myosin regulatory light chain 2, skeletal muscle isoform (NP_001006592.1), Sus scrofa

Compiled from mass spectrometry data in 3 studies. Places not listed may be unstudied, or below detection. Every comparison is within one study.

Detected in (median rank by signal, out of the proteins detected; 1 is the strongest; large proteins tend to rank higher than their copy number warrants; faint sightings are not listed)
• skeletal muscle (upper arm) — #5 of 1600 (1 study)
• skeletal muscle (thigh) — #7 of 1700 (1 study)
• skeletal muscle — #9 of 1800 (2 studies)
• biceps femoris muscle — #7 of 910 (1 study)
• triceps brachii muscle — #9 of 950 (1 study)

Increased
• differentiated vs proliferating, DMD, in satellite cells isolated from skeletal muscle of 3-day-old pigs and expanded in culture: 7.2-fold (n=4)

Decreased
• DMD exon 52 deletion vs wild type, younger than 1 week, in skeletal muscle of domestic pigs: 2.6-fold (n=4)
• DMD exon 52 deletion vs wild type, 4 months old, in skeletal muscle of domestic pigs: 1.5-fold (n=4)